Compounds identified in culture supernatant of the cyanobacterium Synechococcus sp. PCC 7502

Synechococcus sp. PCC 7502 is a cyanobacterium strain from the Pasteur Culture Collection. Cultures in shaking flasks were centrifuged to remove the cells, and the medium was extracted by solid-phase extraction. The compounds in the extract were detected by LC-MS/MS and named by matching fragment spectra against reference libraries.

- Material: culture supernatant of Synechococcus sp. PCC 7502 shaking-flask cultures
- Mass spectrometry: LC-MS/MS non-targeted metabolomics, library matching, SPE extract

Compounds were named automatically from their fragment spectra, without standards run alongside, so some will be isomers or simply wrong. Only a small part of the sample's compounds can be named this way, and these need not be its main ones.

- Biopterin
- Dihydroactinidiolide
- Loliolide
- Lumichrome
- N6-Threonylcarbamoyladenosine

Cyanobacteria make biopterin, often as a glycoside, and pteridines like it absorb light. Lumichrome, loliolide and dihydroactinidiolide are degradation products of riboflavin and carotenoids.